mrps22 (28S ribosomal protein S22, mitochondrial) in Danio rerio [A5PLF9]

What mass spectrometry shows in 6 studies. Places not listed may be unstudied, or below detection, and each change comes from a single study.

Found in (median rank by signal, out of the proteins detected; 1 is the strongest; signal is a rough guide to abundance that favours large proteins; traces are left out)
embryo: no. 1400 of 7700 (1 study)
ventricle: no. 1700 of 5000 (1 study)
liver: no. 1900 of 5200 (1 study)
larval trunk: no. 2000 of 5700 (1 study)
PAC2 cells: no. 2200 of 6400 (1 study)
atrium: no. 2000 of 5300 (1 study)
larva: no. 3200 of 6000 (1 study)

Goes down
zebrafish PAC2 embryonic cell line cultured cells; day 28 (late stationary phase) vs day 4 (early exponential phase): 1.5× (n=3)
zebrafish PAC2 embryonic cell line cultured cells; day 18 (early stationary phase) vs day 7 (mid-exponential phase): 1.5× (n=3)